Escherichia coli zapB (Cell division protein ZapB) [P0AF36]

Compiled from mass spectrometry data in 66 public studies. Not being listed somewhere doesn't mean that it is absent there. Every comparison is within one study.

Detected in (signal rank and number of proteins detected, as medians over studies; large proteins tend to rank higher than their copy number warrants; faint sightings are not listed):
  cultured cells (Escherichia coli with Eggerthella lenta): rank 240 of 1300 (1 study)
  cultured cells (Escherichia coli with Escherichia virus T7): rank 430 of 2700 (1 study)
  cultured cells (Escherichia coli with Escherichia phage hildybeyeler): rank 420 of 2400 (1 study)
  cultured cells: rank 390 of 1700 (57 studies, middle half 250 to 580)
  cultured cells (Escherichia coli with Piromyces finnis): rank 580 of 1600 (1 study)
  adhered cells: rank 580 of 1000 (1 study)
  biofilm: rank 980 of 2100 (2 studies, 300 to 1700)

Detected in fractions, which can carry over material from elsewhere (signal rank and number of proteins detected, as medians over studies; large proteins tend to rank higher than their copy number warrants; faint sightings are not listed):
  cultured cells, soluble high molecular weight fraction: rank 69 of 1800 (1 study)
  cultured cells, soluble fraction: rank 240 of 2100 (1 study)
  cultured cells, ribosomes: rank 140 of 660 (1 study)
  cultured cells, insoluble fraction: rank 280 of 2000 (2 studies, 130 to 420)
  cultured cells, extracellular vesicles: rank 220 of 750 (1 study)
  cultured cells, protein aggregates: rank 570 of 2400 (1 study)

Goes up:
  Escherichia coli K-12 cells adhered for 3 h to hyaluronic acid hydrogels; soft HA gel (44 Pa) vs stiffer HA gel (2 kPa): 3.1-fold (n=3)
  Escherichia coli K-12 cells; editing-deficient IleRS vs wild-type IleRS, both with clpB deletion and valine added: 2-fold (n=4)
  Escherichia coli K-12 cells; valine added vs no addition, editing-deficient IleRS with clpB deletion: 1.8-fold (n=4)
  Escherichia coli K-12 cells; norvaline added vs no addition, editing-deficient IleRS with clpB deletion: 1.8-fold (n=4)
  Escherichia coli K-12 cells; valine added vs no addition, editing-deficient IleRS: 1.7-fold (n=4)
  Escherichia coli K-12 cells; norvaline added vs no addition, editing-deficient IleRS: 2.1-fold (n=4)
  Escherichia coli W3110 Δrha cells carrying a rhamnose-inducible expression vector, grown in LB; periplasmic hGH production (DsbA signal peptide) vs empty vector: 6.2-fold (n=3)
  Escherichia coli K12 cells recovered from titanium discs after 24 h; nanopillar surface NW-850-5 vs smooth titanium control surface: 2.1-fold (n=3)
  Escherichia coli K-12 cultures grown in LB; carbon starvation (4 h in M9 salts without carbon) vs exponential growth in LB: 2.6-fold (n=2)
  Escherichia coli K-12 MG1655 cultures; 5x rnpA49 amplification vs rnpA49 parent, both at 40 C: 2.5-fold (n=2)

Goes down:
  Escherichia coli W3110 Δrha cells carrying a rhamnose-inducible expression vector, grown in LB; periplasmic hGH production (Hbp signal peptide) vs empty vector: quantified only in empty vector (n=3)
  Escherichia coli W3110 Δrha cells carrying a rhamnose-inducible expression vector, grown in LB; periplasmic hGH production (PhoA signal peptide) vs empty vector: quantified only in empty vector (n=3)
  Escherichia coli ATCC 25922 grown to early stationary phase in Mueller-Hinton broth; nitroxoline-resistant mutant M7 vs wild type: 1.6-fold (n=4)
  Escherichia coli K-12 MG1655 cultures; 5x rnpA49 amplification vs rnpA49 parent, both at 30 C: 1.6-fold (n=2)

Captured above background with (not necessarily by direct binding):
  anti-FLAG pull-downs from Escherichia coli K12 lysate with TEV elution; RpoB-SPA pull-down vs untagged K12 mock pull-down: 2.8-fold (n=3, technical repeats)
  probe-labelled proteins enriched from live Escherichia coli K12 ΔpdxJ cells; PL5 probe enrichment vs DMSO: quantified only in PL5 (n=3)
  probe-labelled proteins enriched from live Escherichia coli K12 ΔpdxJ cells; PL7 probe enrichment vs DMSO: quantified only in PL7 (n=3)
  probe-labelled proteins enriched from live Escherichia coli K12 ΔpdxJ cells; PL8 probe enrichment vs DMSO: quantified only in PL8 (n=3)
  soluble lysate of Escherichia coli on Ni-NTA columns; Resc4 pull-down vs column without bait: 15-fold (n=2)